Polar metabolite differences between mouse kidney and liver

Polar metabolites from kidney and liver of C57BL/6 mice were compared after extraction in cold methanol and ammonium acetate containing ascorbate and Ellman's reagent (DTNB), a thiol-trapping reagent. Measurements were made by HILIC LC-MS. The samples came from a methods study on preserving redox-sensitive metabolites, so both tissues were handled identically.

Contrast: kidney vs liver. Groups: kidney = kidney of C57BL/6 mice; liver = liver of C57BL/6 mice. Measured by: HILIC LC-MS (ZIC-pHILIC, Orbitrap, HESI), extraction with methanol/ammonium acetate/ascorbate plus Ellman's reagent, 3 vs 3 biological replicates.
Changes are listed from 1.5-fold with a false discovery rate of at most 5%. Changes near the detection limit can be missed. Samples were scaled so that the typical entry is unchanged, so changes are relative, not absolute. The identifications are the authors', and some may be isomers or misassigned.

Of 148 compounds tested, 34 were higher and 50 lower in “kidney” than in “liver”.

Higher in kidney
  myo-Inositol [29×, 3/3 agree]
  Carnosine [22×, 3/3 agree]
  Uracil [19×, 3/3 agree]
  Guanidoacetic acid [18×, 3/3 agree]
  Anserine [15×, 3/3 agree]
  Aspartic acid [11×, 3/3 agree]
  Arginine [9.8×, 3/3 agree]
  gamma-Glutamylalanine [8.4×, 3/3 agree]
  Thymidine [8.3×, 3/3 agree]
  Guanine [7.6×, 3/3 agree]
  Choline [7.3×, 3/3 agree]
  Phosphoethanolamine [6.5×, 3/3 agree]
  cis-Aconitic acid [6.1×, 3/3 agree]
  Glycerophosphocholine [6.1×, 3/3 agree]
  Adenine [5.4×, 3/3 agree]
  Glutamic acid [4.8×, 3/3 agree]
  Thiamine [4.3×, 3/3 agree]
  Hypoxanthine [3.8×, 3/3 agree]
  Methionine sulfoxide [3.4×, 3/3 agree]
  Cytidine [3.2×, 3/3 agree]
  Pyridoxal [3×, 3/3 agree]
  Guanosine [2.8×, 3/3 agree]
  Creatine [2.7×, 3/3 agree]
  Cytosine [2.6×, 3/3 agree]
  dTTP [2.6×, 3/3 agree]
  Methionine [2.4×, 3/3 agree]
  Fructose 1,6-bisphosphate [2.4×, 3/3 agree]
  Creatinine [2.4×, 3/3 agree]
  Homocitrulline [2.3×, 3/3 agree]
  Adenosine [2.3×, 3/3 agree]
  IMP [2.1×, 3/3 agree]
  Carnitine [2.1×, 3/3 agree]
  4-Aminobenzoic acid [2.1×, 3/3 agree]

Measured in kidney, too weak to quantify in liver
  Cystine [3/3 replicates]

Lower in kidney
  Sarcosine [32×, 3/3 agree]
  Glucose [26×, 3/3 agree]
  N-Acetylglutamic acid [19×, 3/3 agree]
  Cystathionine [12×, 3/3 agree]
  Xanthosine [9.9×, 3/3 agree]
  Dimethylglycine [8.9×, 3/3 agree]
  N-Acetylglutamine [7.9×, 3/3 agree]
  Saccharopine [6.4×, 3/3 agree]
  Kynurenine [6.2×, 3/3 agree]
  UTP [6.1×, 3/3 agree]
  Deoxycytidine [4.7×, 3/3 agree]
  6-Phosphogluconic acid [4.2×, 3/3 agree]
  Acetyl-CoA [4.2×, 3/3 agree]
  beta-Alanine [4.1×, 3/3 agree]
  Fructose 6-phosphate or Glucose 1-phosphate [4×, 3/3 agree]
  Glutamine [3.8×, 3/3 agree]
  Ornithine [3.8×, 3/3 agree]
  Glucose 6-phosphate [3.7×, 3/3 agree]
  N-Acetylornithine [3.6×, 2/2 agree]
  Glutathione disulfide [3.3×, 3/3 agree]
  DHAP [3.2×, 3/3 agree]
  Glutathione [3.1×, 3/3 agree]
  Glycerol 3-phosphate [3.1×, 3/3 agree]
  S-Adenosylhomocysteine [3.1×, 3/3 agree]
  NADH [2.9×, 3/3 agree]
  Histidine [2.9×, 3/3 agree]
  UMP [2.8×, 3/3 agree]
  Uric acid [2.6×, 3/3 agree]
  UDP [2.4×, 3/3 agree]
  Sedoheptulose 7-phosphate [2.2×, 3/3 agree]
  CAR 3:0 [2.2×, 3/3 agree]
  Lysine [2.2×, 3/3 agree]
  CAR 5:0 [2×, 3/3 agree]
  Proline [2×, 3/3 agree]
  Allantoin [2×, 3/3 agree]
  AMP [2×, 3/3 agree]
  Threonine [1.8×, 3/3 agree]
  cAMP [1.8×, 3/3 agree]
  Citrulline [1.7×, 3/3 agree]
  N-Acetylserine [1.7×, 3/3 agree]
  Leucine [1.6×, 3/3 agree]
  Ascorbic acid [1.6×, 3/3 agree]
  Alanine [1.6×, 3/3 agree]
  ATP [1.6×, 3/3 agree]
  Isoleucine [1.5×, 3/3 agree]

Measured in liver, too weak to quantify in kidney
  2-Aminobutyric acid [3/3 replicates]
  2-Hydroxybutyric acid [3/3 replicates]
  Erythrose 4-phosphate [3/3 replicates]
  Coenzyme A [3/3 replicates]
  GTP [3/3 replicates]

Kidney is rich in myo-inositol and glycerophosphocholine, which are renal osmolytes. It is also rich in guanidinoacetic acid and arginine, reflecting its roles in the first step of creatine synthesis and in arginine production. Liver is richer in sarcosine, dimethylglycine, cystathionine, N-acetylglutamic acid and glucose, reflecting hepatic one-carbon and transsulfuration metabolism, urea-cycle activation and glucose output.